**pilU, Type IV pilus ATPase PilU, Pseudomonas aeruginosa [G3XCX3]**

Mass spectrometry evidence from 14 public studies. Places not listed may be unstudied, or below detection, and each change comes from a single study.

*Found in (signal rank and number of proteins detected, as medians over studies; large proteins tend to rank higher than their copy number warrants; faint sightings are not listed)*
• cultured cells (Pseudomonas aeruginosa with Achromobacter xylosoxidans) [no. 310 of 840 (1 study)]
• cultured cells (Pseudomonas aeruginosa with Pseudomonas phage WCHPA-P1) [no. 1400 of 3400 (1 study)]
• cultured cells [no. 1300 of 2900 (12 studies, middle half 990 to 1500)]
• cultured cells (Pseudomonas aeruginosa with Pseudomonas phage phiKZ) [no. 1500 of 3000 (2 studies, 1400 to 1500)]
• intracellular in epithelial cells (Pseudomonas aeruginosa with Homo sapiens) [no. 1800 of 4200 (1 study)]

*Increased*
• Pseudomonas aeruginosa UCBPP-PA14 cells in MOPS minimal medium; nutrient-replete growth vs 48 h nitrogen starvation: 1.7-fold (n=4)